CNOT10 (CCR4-NOT transcription complex subunit 10), Sus scrofa

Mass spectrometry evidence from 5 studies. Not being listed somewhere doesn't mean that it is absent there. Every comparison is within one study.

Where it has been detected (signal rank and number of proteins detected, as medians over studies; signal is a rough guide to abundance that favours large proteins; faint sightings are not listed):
• ileum [rank 2000 of 3300 (1 study)]
• pituitary gland [rank 3200 of 6400 (1 study)]
• proximal colon [rank 2400 of 3500 (1 study)]
• pancreatic ductal organoids [rank 3900 of 8300 (1 study)]
• liver [rank 3600 of 5600 (1 study)]
• lung [rank 4100 of 6100 (1 study)]

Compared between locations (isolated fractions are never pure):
• jejunum vs proximal colon [gastrointestinal mucus of adult pig]: 1.6-fold higher (n=3)